Title: MYADM, Myeloid associated differentiation marker, Canis lupus

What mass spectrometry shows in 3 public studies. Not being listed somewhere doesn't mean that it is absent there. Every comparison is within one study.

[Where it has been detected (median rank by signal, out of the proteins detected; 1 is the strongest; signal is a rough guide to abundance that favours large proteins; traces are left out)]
- mammary tumor  #340 of 2000 (1 study)
- endothelial colony-forming cells  #1300 of 7200 (1 study)

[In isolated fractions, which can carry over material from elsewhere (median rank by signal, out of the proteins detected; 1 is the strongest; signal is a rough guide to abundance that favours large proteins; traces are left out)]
- dog uterine stromal cells, extracellular vesicles  #120 of 2200 (1 study)